== Candida albicans GUT2 (Glycerol-3-phosphate dehydrogenase) ==

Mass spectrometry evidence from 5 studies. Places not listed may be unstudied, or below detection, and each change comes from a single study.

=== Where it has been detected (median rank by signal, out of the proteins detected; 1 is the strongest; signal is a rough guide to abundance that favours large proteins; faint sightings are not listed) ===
cultured cells: #710 of 3600 (3 studies, 17 to 830)
bone marrow-derived macrophages (Mus musculus with Candida albicans): #1300 of 9300 (1 study)

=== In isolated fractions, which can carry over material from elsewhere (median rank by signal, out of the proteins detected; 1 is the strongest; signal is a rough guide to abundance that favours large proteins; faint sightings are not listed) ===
cultured cells, mitochondria: #35 of 2000 (1 study)